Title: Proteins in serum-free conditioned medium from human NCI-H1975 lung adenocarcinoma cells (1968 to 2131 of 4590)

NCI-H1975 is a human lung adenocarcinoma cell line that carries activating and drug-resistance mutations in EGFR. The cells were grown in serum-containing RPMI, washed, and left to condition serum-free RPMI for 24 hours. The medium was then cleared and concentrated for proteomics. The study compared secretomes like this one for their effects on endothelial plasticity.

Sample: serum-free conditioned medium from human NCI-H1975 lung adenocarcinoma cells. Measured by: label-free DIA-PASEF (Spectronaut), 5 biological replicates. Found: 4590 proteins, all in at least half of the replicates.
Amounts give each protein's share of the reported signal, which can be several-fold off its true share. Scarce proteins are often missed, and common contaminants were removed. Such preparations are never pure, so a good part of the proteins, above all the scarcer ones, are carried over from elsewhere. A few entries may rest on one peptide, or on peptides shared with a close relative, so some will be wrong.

• PPP6R3 (Serine/threonine-protein phosphatase 6 regulatory subunit 3) [Q5H9R7]  51 ppm, usual location: cytoplasm and nucleus
• BAG6 (Large proline-rich protein BAG6) [P46379]  51 ppm, usual location: cytoplasm and cytosol
• PMPCB (Mitochondrial-processing peptidase subunit beta) [O75439]  51 ppm, usual location: mitochondrion
• UBE2Z (Ubiquitin-conjugating enzyme E2 Z) [Q9H832]  51 ppm, usual location: cytoplasm and nucleus
• BLOC1S5 (Biogenesis of lysosome-related organelles complex 1 subunit 5) [Q8TDH9]  51 ppm
• CLN5 (Bis(monoacylglycero)phosphate synthase CLN5) [O75503]  51 ppm, usual location: lysosome and membrane
• TPX2 (Targeting protein for Xklp2) [Q9ULW0]  51 ppm, usual location: nucleus and cytoplasm
• HOXC10 (Homeobox protein Hox-C10) [Q9NYD6]  51 ppm, usual location: nucleus
• NCAPD2 (Condensin complex subunit 1) [Q15021]  51 ppm, usual location: nucleus and cytoplasm
• BRK1 (Protein BRICK1) [Q8WUW1]  51 ppm, usual location: cytoplasm and cytoskeleton
• PRG4 (Proteoglycan 4) [Q92954]  51 ppm, usual location: secreted
• XPOT (Exportin-T) [O43592]  51 ppm, usual location: nucleus and cytoplasm
• RAB35 (Ras-related protein Rab-35) [Q15286]  51 ppm, usual location: cell membrane and membrane
• IGFBPL1 (Insulin-like growth factor-binding protein-like 1) [Q8WX77]  51 ppm, usual location: secreted
• EPS15L1 (Epidermal growth factor receptor substrate 15-like 1) [Q9UBC2]  51 ppm, usual location: cell membrane and nucleus
• LGALSL (Galectin-related protein) [Q3ZCW2]  50 ppm
• FOXK1 (Forkhead box protein K1) [P85037]  50 ppm, usual location: nucleus and cytoplasm
• FXN (Frataxin, mitochondrial) [Q16595]  50 ppm, usual location: mitochondrion and cytoplasm
• BCLAF1 (Bcl-2-associated transcription factor 1) [Q9NYF8]  50 ppm, usual location: cytoplasm and nucleus
• DHFR (Dihydrofolate reductase) [P00374]  50 ppm, usual location: mitochondrion and cytoplasm
• EPHA2 (Ephrin type-A receptor 2) [P29317]  50 ppm, usual location: cell membrane and cell projection
• CPSF7 (Cleavage and polyadenylation specificity factor subunit 7) [Q8N684]  50 ppm, usual location: nucleus and cytoplasm
• CLNS1A (Methylosome subunit pICln) [P54105]  50 ppm, usual location: cytoplasm and cytosol
• TBL1XR1 (F-box-like/WD repeat-containing protein TBL1XR1) [Q9BZK7]  50 ppm, usual location: nucleus
• NMD3 (60S ribosomal export protein NMD3) [Q96D46]  50 ppm, usual location: cytoplasm and nucleus
• PTPN11 (Tyrosine-protein phosphatase non-receptor type 11) [Q06124]  50 ppm, usual location: cytoplasm and nucleus
• RPL32 (Large ribosomal subunit protein eL32) [P62910]  50 ppm, usual location: cytoplasm
• AP2M1 (AP-2 complex subunit mu) [Q96CW1]  50 ppm, usual location: cell membrane and membrane
• CSTF1 (Cleavage stimulation factor subunit 1) [Q05048]  50 ppm, usual location: nucleus
• OSMR (Oncostatin-M-specific receptor subunit beta) [Q99650]  50 ppm, usual location: membrane
• GPX4 (Phospholipid hydroperoxide glutathione peroxidase GPX4) [P36969]  50 ppm, usual location: mitochondrion and cytoplasm
• FUBP3 (Far upstream element-binding protein 3) [Q96I24]  50 ppm, usual location: nucleus
• ADO (2-aminoethanethiol dioxygenase) [Q96SZ5]  49 ppm
• C12orf57 (Protein C10) [Q99622]  49 ppm, usual location: cytoplasm
• HEBP1 (Heme-binding protein 1) [Q9NRV9]  49 ppm, usual location: cytoplasm
• FUT8 (Alpha-(1,6)-fucosyltransferase) [Q9BYC5]  49 ppm, usual location: Golgi
• PDE6D (Retinal rod rhodopsin-sensitive cGMP 3',5'-cyclic phosphodiesterase subunit delta) [O43924]  49 ppm, usual location: cytoplasm and cytosol
• NAA50 (N-alpha-acetyltransferase 50) [Q9GZZ1]  49 ppm, usual location: cytoplasm and nucleus
• TRMT112 (Multifunctional methyltransferase subunit TRM112-like protein) [Q9UI30]  49 ppm, usual location: nucleus and nucleoplasm
• ATG3 (Ubiquitin-like-conjugating enzyme ATG3) [Q9NT62]  49 ppm, usual location: cytoplasm
• SMNDC1 (Survival of motor neuron-related-splicing factor 30) [O75940]  49 ppm, usual location: nucleus and cajal body
• USP15 (Ubiquitin carboxyl-terminal hydrolase 15) [Q9Y4E8]  49 ppm, usual location: cytoplasm and nucleus
• RPL28 (Large ribosomal subunit protein eL28) [P46779]  49 ppm, usual location: cytoplasm
• AP1M2 (AP-1 complex subunit mu-2) [Q9Y6Q5]  49 ppm, usual location: Golgi and cytoplasmic vesicle
• CCDC43 (Coiled-coil domain-containing protein 43) [Q96MW1]  49 ppm
• BAG3 (BAG family molecular chaperone regulator 3) [O95817]  49 ppm, usual location: nucleus and cytoplasm
• TCERG1 (Transcription elongation regulator 1) [O14776]  49 ppm, usual location: nucleus
• TNFRSF11A (Tumor necrosis factor receptor superfamily member 11A) [Q9Y6Q6]  49 ppm, usual location: cell membrane and membrane raft
• POLE4 (DNA polymerase epsilon subunit 4) [Q9NR33]  49 ppm, usual location: nucleus
• STAT1 (Signal transducer and activator of transcription 1-alpha/beta) [P42224]  49 ppm, usual location: cytoplasm and nucleus
• SWAP70 (Switch-associated protein 70) [Q9UH65]  49 ppm, usual location: cytoplasm and cell membrane
• UNC45A (Protein unc-45 homolog A) [Q9H3U1]  49 ppm, usual location: cytoplasm and perinuclear region
• RAB6A (Ras-related protein Rab-6A) [P20340]  49 ppm, usual location: Golgi and cytoplasmic vesicle
• NCSTN (Nicastrin) [Q92542]  49 ppm, usual location: membrane and cytoplasmic vesicle membrane
• MCCC2 (Methylcrotonoyl-CoA carboxylase beta chain, mitochondrial) [Q9HCC0]  49 ppm, usual location: mitochondrion
• EHD1 (EH domain-containing protein 1) [Q9H4M9]  49 ppm, usual location: recycling endosome membrane and early endosome membrane
• PPP6C (Serine/threonine-protein phosphatase 6 catalytic subunit) [O00743]  49 ppm, usual location: mitochondrion and cytoplasm
• ERAP1 (Endoplasmic reticulum aminopeptidase 1) [Q9NZ08]  49 ppm, usual location: endoplasmic reticulum
• OXCT1 (Succinyl-CoA:3-ketoacid coenzyme A transferase 1, mitochondrial) [P55809]  49 ppm, usual location: mitochondrion
• NRBP1 (Nuclear receptor-binding protein) [Q9UHY1]  49 ppm, usual location: cytoplasm and cell cortex
• NCOA6 (Nuclear receptor coactivator 6) [Q14686]  49 ppm, usual location: nucleus
• SLC16A1 (Monocarboxylate transporter 1) [P53985]  48 ppm, usual location: cell membrane and basolateral cell membrane
• COMT (Catechol O-methyltransferase) [P21964]  48 ppm, usual location: cytoplasm and cell membrane
• GATD3 (Glutamine amidotransferase-like class 1 domain-containing protein 3, mitochondrial) [P0DPI2]  48 ppm, usual location: mitochondrion
• SPTBN4 (Spectrin beta chain, non-erythrocytic 4) [Q9H254]  48 ppm, usual location: cytoplasm and cytoskeleton
• SRSF1 (Serine/arginine-rich splicing factor 1) [Q07955]  48 ppm, usual location: cytoplasm and nucleus
• PCYT1A (Choline-phosphate cytidylyltransferase A) [P49585]  48 ppm, usual location: cytoplasm and cytosol
• SCPEP1 (Retinoid-inducible serine carboxypeptidase) [Q9HB40]  48 ppm, usual location: secreted
• SF1 (Splicing factor 1) [Q15637]  48 ppm, usual location: nucleus
• DIS3 (Exosome complex exonuclease RRP44) [Q9Y2L1]  48 ppm, usual location: cytoplasm and nucleus
• DARS2 (Aspartate--tRNA ligase, mitochondrial) [Q6PI48]  48 ppm, usual location: mitochondrion
• DLG1 (Disks large homolog 1) [Q12959]  48 ppm, usual location: cell membrane and basolateral cell membrane
• NCBP1 (Nuclear cap-binding protein subunit 1) [Q09161]  48 ppm, usual location: nucleus and cytoplasm
• UTP14A (U3 small nucleolar RNA-associated protein 14 homolog A) [Q9BVJ6]  48 ppm, usual location: nucleus and nucleolus
• RPL18A (Large ribosomal subunit protein eL20) [Q02543]  48 ppm, usual location: cytoplasm
• NCKAP1 (Nck-associated protein 1) [Q9Y2A7]  48 ppm, usual location: cell membrane and cell projection
• SCARB1 (Scavenger receptor class B member 1) [Q8WTV0]  48 ppm, usual location: cell membrane and membrane
• NRDC (Nardilysin) [O43847]  47 ppm, usual location: mitochondrion and cell projection
• PRPF8 (Pre-mRNA-processing-splicing factor 8) [Q6P2Q9]  47 ppm, usual location: nucleus
• ZBTB8OS (Protein archease) [Q8IWT0]  47 ppm
• RBM12 (RNA-binding protein 12) [Q9NTZ6]  47 ppm, usual location: nucleus
• DHX16 (Pre-mRNA-splicing factor ATP-dependent RNA helicase DHX16) [O60231]  47 ppm, usual location: nucleus and nucleoplasm
• SLC27A4 (Long-chain fatty acid transport protein 4) [Q6P1M0]  47 ppm, usual location: endoplasmic reticulum
• UBR7 (Putative E3 ubiquitin-protein ligase UBR7) [Q8N806]  47 ppm
• GATAD2A (Transcriptional repressor p66-alpha) [Q86YP4]  47 ppm, usual location: nucleus and chromosome
• UMPS (Uridine 5'-monophosphate synthase) [P11172]  47 ppm
• SNRPF (Small nuclear ribonucleoprotein F) [P62306]  47 ppm, usual location: cytoplasm and cytosol
• VAPB (Vesicle-associated membrane protein-associated protein B/C) [O95292]  47 ppm, usual location: endoplasmic reticulum
• IL17RD (Interleukin-17 receptor D) [Q8NFM7]  47 ppm, usual location: Golgi and cell membrane
• PRRC2A (Protein PRRC2A) [P48634]  47 ppm, usual location: cytoplasm and nucleus
• EDC4 (Enhancer of mRNA-decapping protein 4) [Q6P2E9]  47 ppm, usual location: cytoplasm and p-body
• RPA1 (Replication protein A 70 kDa DNA-binding subunit) [P27694]  47 ppm, usual location: nucleus and pml body
• ATG7 (Ubiquitin-like modifier-activating enzyme ATG7) [O95352]  47 ppm, usual location: cytoplasm and preautophagosomal structure
• HNMT (Histamine N-methyltransferase) [P50135]  47 ppm, usual location: cytoplasm
• RNF213 (E3 ubiquitin-protein ligase RNF213) [Q63HN8]  47 ppm, usual location: cytoplasm and cytosol
• GLCE (D-glucuronyl C5-epimerase) [O94923]  47 ppm, usual location: Golgi
• FKBP10 (Peptidyl-prolyl cis-trans isomerase FKBP10) [Q96AY3]  47 ppm, usual location: endoplasmic reticulum
• RBM17 (Splicing factor 45) [Q96I25]  47 ppm, usual location: nucleus
• USP7 (Ubiquitin carboxyl-terminal hydrolase 7) [Q93009]  47 ppm, usual location: nucleus and cytoplasm
• SCP2 (Sterol carrier protein 2) [P22307]  47 ppm, usual location: peroxisome and cytoplasm
• RFC5 (Replication factor C subunit 5) [P40937]  47 ppm, usual location: nucleus
• EXOSC4 (Exosome complex component RRP41) [Q9NPD3]  47 ppm, usual location: cytoplasm and nucleus
• SRP14 (Signal recognition particle 14 kDa protein) [P37108]  47 ppm, usual location: cytoplasm
• RPE (Ribulose-phosphate 3-epimerase) [Q96AT9]  46 ppm
• PKP3 (Plakophilin-3) [Q9Y446]  46 ppm, usual location: nucleus and cell junction
• TRNT1 (CCA tRNA nucleotidyltransferase 1, mitochondrial) [Q96Q11]  46 ppm, usual location: mitochondrion and cytoplasm
• RAB21 (Ras-related protein Rab-21) [Q9UL25]  46 ppm, usual location: endoplasmic reticulum and Golgi
• MKI67 (Proliferation marker protein Ki-67) [P46013]  46 ppm, usual location: chromosome and nucleus
• NMRAL1 (NmrA-like family domain-containing protein 1) [Q9HBL8]  46 ppm, usual location: cytoplasm and perinuclear region
• CHI3L1 (Chitinase-3-like protein 1) [P36222]  46 ppm, usual location: secreted and extracellular space
• COPG1 (Coatomer subunit gamma-1) [Q9Y678]  46 ppm, usual location: cytoplasm and Golgi
• ERAP2 (Endoplasmic reticulum aminopeptidase 2) [Q6P179]  46 ppm, usual location: endoplasmic reticulum
• AP2A2 (AP-2 complex subunit alpha-2) [O94973]  46 ppm, usual location: cell membrane and membrane
• FSTL5 (Follistatin-related protein 5) [Q8N475]  46 ppm, usual location: secreted
• PPIH (Peptidyl-prolyl cis-trans isomerase H) [O43447]  46 ppm, usual location: nucleus and cytoplasm
• POLR2H (DNA-directed RNA polymerases I, II, and III subunit RPABC3) [P52434]  46 ppm, usual location: nucleus and nucleolus
• HDAC1 (Histone deacetylase 1) [Q13547]  46 ppm, usual location: nucleus
• PTPRM (Receptor-type tyrosine-protein phosphatase mu) [P28827]  46 ppm, usual location: cell membrane
• GRK2 (Beta-adrenergic receptor kinase 1) [P25098]  46 ppm, usual location: cytoplasm and cell membrane
• AFDN (Afadin) [P55196]  46 ppm, usual location: cell junction and adherens junction
• C11orf54 (Ester hydrolase C11orf54) [Q9H0W9]  45 ppm, usual location: nucleus and cytoplasm
• DCTN4 (Dynactin subunit 4) [Q9UJW0]  45 ppm, usual location: cytoplasm and cytoskeleton
• ANPEP (Aminopeptidase N) [P15144]  45 ppm, usual location: cell membrane
• HAGH (Hydroxyacylglutathione hydrolase, mitochondrial) [Q16775]  45 ppm, usual location: mitochondrion and cytoplasm
• EHD3 (EH domain-containing protein 3) [Q9NZN3]  45 ppm, usual location: recycling endosome membrane and cell membrane
• GPKOW (G-patch domain and KOW motifs-containing protein) [Q92917]  45 ppm, usual location: nucleus
• NOP58 (Nucleolar protein 58) [Q9Y2X3]  45 ppm, usual location: nucleus and nucleolus
• SLC12A2 (Solute carrier family 12 member 2) [P55011]  45 ppm, usual location: basolateral cell membrane
• PDCD6 (Programmed cell death protein 6) [O75340]  45 ppm, usual location: endoplasmic reticulum and cytoplasmic vesicle
• MORC4 (MORC family CW-type zinc finger protein 4) [Q8TE76]  45 ppm, usual location: nucleus
• RRAS2 (Ras-related protein R-Ras2) [P62070]  45 ppm, usual location: cell membrane and Golgi
• VLDLR (Very low-density lipoprotein receptor) [P98155]  45 ppm, usual location: cell membrane and membrane
• KIF5A (Kinesin heavy chain isoform 5A) [Q12840]  45 ppm, usual location: cytoplasm and perinuclear region
• ABI2 (Abl interactor 2) [Q9NYB9]  45 ppm, usual location: cytoplasm and nucleus
• TST (Thiosulfate sulfurtransferase) [Q16762]  45 ppm, usual location: mitochondrion
• FAM107B (Protein FAM107B) [Q9H098]  45 ppm
• CKMT1A (Creatine kinase U-type, mitochondrial) [P12532]  45 ppm, usual location: mitochondrion
• PAPOLA (Poly(A) polymerase alpha) [P51003]  45 ppm, usual location: cytoplasm and nucleus
• CRISPLD2 (Cysteine-rich secretory protein LCCL domain-containing 2) [Q9H0B8]  45 ppm, usual location: secreted
• KLC1 (Kinesin light chain 1) [Q07866]  45 ppm, usual location: cell projection and growth cone
• CPOX (Oxygen-dependent coproporphyrinogen-III oxidase, mitochondrial) [P36551]  45 ppm, usual location: mitochondrion
• NOLC1 (Nucleolar and coiled-body phosphoprotein 1) [Q14978]  45 ppm, usual location: nucleus and nucleolus
• CRK (Adapter molecule crk) [P46108]  45 ppm, usual location: cytoplasm and cell membrane
• TACO1 (Translational activator of cytochrome c oxidase 1) [Q9BSH4]  45 ppm, usual location: mitochondrion
• ATP5F1E/ATP5F1EP2 (ATP synthase F(1) complex subunit epsilon, mitochondrial) [P56381]  45 ppm, usual location: mitochondrion
• PDGFRL (Platelet-derived growth factor receptor-like protein) [Q15198]  45 ppm, usual location: secreted
• CTBP1 (C-terminal-binding protein 1) [Q13363]  45 ppm, usual location: cytoplasm and nucleus
• ACAA1 (3-ketoacyl-CoA thiolase, peroxisomal) [P09110]  45 ppm, usual location: peroxisome
• PURA (Transcriptional activator protein Pur-alpha) [Q00577]  45 ppm, usual location: nucleus
• STRN (Striatin) [O43815]  45 ppm, usual location: cytoplasm and membrane
• SPARCL1 (SPARC-like protein 1) [Q14515]  45 ppm, usual location: secreted and extracellular space
• ADGRE5 (Adhesion G protein-coupled receptor E5) [P48960]  45 ppm, usual location: cell membrane and secreted
• ARHGAP29 (Rho GTPase-activating protein 29) [Q52LW3]  45 ppm
• XPO4 (Exportin-4) [Q9C0E2]  45 ppm, usual location: cytoplasm and nucleus
• KRAS (GTPase KRas) [P01116]  44 ppm, usual location: cell membrane and endomembrane system
• GNB4 (Guanine nucleotide-binding protein subunit beta-4) [Q9HAV0]  44 ppm
• MACROD1 (ADP-ribose glycohydrolase MACROD1) [Q9BQ69]  44 ppm, usual location: nucleus
• GOLM2 (Protein GOLM2) [Q6P4E1]  44 ppm, usual location: membrane
• PABPN1 (Polyadenylate-binding protein 2) [Q86U42]  44 ppm, usual location: nucleus and cytoplasm
• MDP1 (Magnesium-dependent phosphatase 1) [Q86V88]  44 ppm
• PSIP1 (PC4 and SFRS1-interacting protein) [O75475]  44 ppm, usual location: nucleus
• CYB5R3 (NADH-cytochrome b5 reductase 3) [P00387]  44 ppm, usual location: endoplasmic reticulum and mitochondrion
• RANBP2 (E3 SUMO-protein ligase RanBP2) [P49792]  44 ppm, usual location: nucleus and nuclear pore complex
• FTL (Ferritin light chain) [P02792]  44 ppm, usual location: cytoplasmic vesicle and autophagosome